**Drosophila melanogaster Putative ATP-dependent RNA helicase DHX57 (Dmel\CG1582)**

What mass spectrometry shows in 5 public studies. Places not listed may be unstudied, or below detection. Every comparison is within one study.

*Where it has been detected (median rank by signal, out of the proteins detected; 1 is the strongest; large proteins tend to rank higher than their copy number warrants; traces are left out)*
• prepupa; #3200 of 6900 (1 study)
• testis; #3100 of 5700 (1 study)
• larva; #3100 of 5000 (1 study)

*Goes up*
• wing imaginal discs of third-instar larvae of Drosophila melanogaster; RpS3 heterozygous mutant vs wild type: 1.8× (n=3)

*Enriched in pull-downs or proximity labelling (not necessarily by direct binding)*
• oligo-dT polyA+ RNA pull-downs from Drosophila S2 cells; UV crosslinked vs non-crosslinked: 7.6× (n=3)
• nucleic acid affinity pull-downs from lysates of Drosophila melanogaster S2 cells; poly(A:U) vs poly(U): 30× (n=3)